Danio rerio Peflin (pef1)

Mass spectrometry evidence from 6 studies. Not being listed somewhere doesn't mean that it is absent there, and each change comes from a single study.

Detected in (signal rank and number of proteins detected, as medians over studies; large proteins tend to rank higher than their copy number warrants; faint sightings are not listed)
- brain | #450 of 800 (1 study)
- retina | #910 of 1300 (1 study)
- larva | #3400 of 6000 (1 study)
- liver | #3200 of 5200 (1 study)
- larval trunk | #4100 of 6800 (1 study)
- PAC2 cells | #4400 of 6400 (1 study)

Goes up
- day 28 (late stationary phase) vs day 4 (early exponential phase), in zebrafish PAC2 embryonic cell line cultured cells: 1.7× (n=3)